== At5g19240 – Uncharacterized GPI-anchored protein At5g19240, Arabidopsis thaliana ==

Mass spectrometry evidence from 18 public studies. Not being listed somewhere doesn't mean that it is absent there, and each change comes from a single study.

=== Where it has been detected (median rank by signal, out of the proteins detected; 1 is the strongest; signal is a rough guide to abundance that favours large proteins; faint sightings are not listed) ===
- leaf | rank 1500 of 3100 (4 studies, 980 to 1900)
- leaf epidermis (Arabidopsis thaliana with Fusarium graminearum) | rank 1800 of 3600 (1 study)
- leaf epidermis | rank 2300 of 3700 (1 study)
- whole plant | rank 2700 of 4500 (2 studies, 2600 to 2700)
- seedling | rank 3400 of 6100 (5 studies, 2400 to 4100)

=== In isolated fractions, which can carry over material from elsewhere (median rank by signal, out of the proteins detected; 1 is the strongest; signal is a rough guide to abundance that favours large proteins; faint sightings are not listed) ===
- root, plasma membrane | rank 470 of 4800 (1 study)
- leaf apoplast, apoplastic fluid (Arabidopsis thaliana with Albugo candida) | rank 470 of 2000 (1 study)
- leaf apoplast, apoplastic fluid (Arabidopsis thaliana with Albugo laibachii) | rank 550 of 2000 (1 study)

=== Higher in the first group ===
- pNHP1 line vs wild type [leaves of 28-day-old Arabidopsis thaliana plants]: 2.1-fold (n=3)
- pNHP2 line vs wild type [leaves of 28-day-old Arabidopsis thaliana plants]: 2.3-fold (n=3)
- Albugo candida Nc2 infection (10 days) vs uninfected [apoplastic fluid from leaves of Arabidopsis thaliana]: 4.7-fold (n=3)
- cold acclimation vs non-acclimated [apoplastic cell wall-associated proteins extracted with CaCl2 from rosettes of Arabidopsis thaliana accession Col-0]: 2.7-fold (n=4)
- var1-1 mutant vs wild type, under cold stress at 12 °C [whole Arabidopsis thaliana plants]: 6.2-fold (n=3)
- nitrogen starvation vs control with nitrogen [Arabidopsis thaliana Col-0 plants]: 3.6-fold (n=4)
- nitrogen starvation vs control with nitrogen, in atg5 knockout [Arabidopsis thaliana plants]: 4.4-fold (n=4)
- nitrogen starvation vs control with nitrogen, in atg7 knockout [Arabidopsis thaliana plants]: 4.8-fold (n=4)
- nitrogen starvation vs control with nitrogen, in atg8 nine-gene mutant [Arabidopsis thaliana plants]: 4.9-fold (n=4)